## SMYD1, SET and MYND domain containing 1, Sus scrofa [A0A287B1B5]

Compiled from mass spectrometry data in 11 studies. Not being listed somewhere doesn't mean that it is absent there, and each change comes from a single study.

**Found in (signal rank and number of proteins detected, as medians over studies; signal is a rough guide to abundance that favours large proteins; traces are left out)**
right ventricle; rank 200 of 5000 (1 study)
left ventricle; rank 220 of 5000 (1 study)
left atrium; rank 270 of 5200 (1 study)
skeletal muscle; rank 170 of 1900 (2 studies, 130 to 210)
right atrium; rank 280 of 5200 (1 study)
heart; rank 310 of 2400 (1 study)
heart left ventricle; rank 370 of 2400 (2 studies, 180 to 560)
longissimus dorsi muscle; rank 610 of 5100 (1 study)
heart; rank 340 of 1400 (1 study)
fermented sausage (Sus scrofa with Lactococcus lactis); rank 620 of 1900 (1 study)
skeletal muscle; rank 470 of 780 (1 study)

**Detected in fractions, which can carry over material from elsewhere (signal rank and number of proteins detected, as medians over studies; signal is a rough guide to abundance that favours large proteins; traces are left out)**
heart, extracellular matrix; rank 150 of 530 (1 study)

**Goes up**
6 months vs 0 months old, large-body Lijiang pigs [longissimus dorsi muscle of large-body Lijiang pigs]: 2.9-fold (n=3)
6 months vs 0 months old, small-body Lijiang pigs [longissimus dorsi muscle of small-body Lijiang pigs]: 3.2-fold (n=3)

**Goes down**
storage at -2 C for 25 days vs fresh [exudate from pork longissimus lumborum muscle, peptides below 10 kDa]: quantified only in fresh (n=3)
storage at 4 C for 15 days vs fresh [exudate from pork longissimus lumborum muscle, peptides below 10 kDa]: quantified only in fresh (n=3)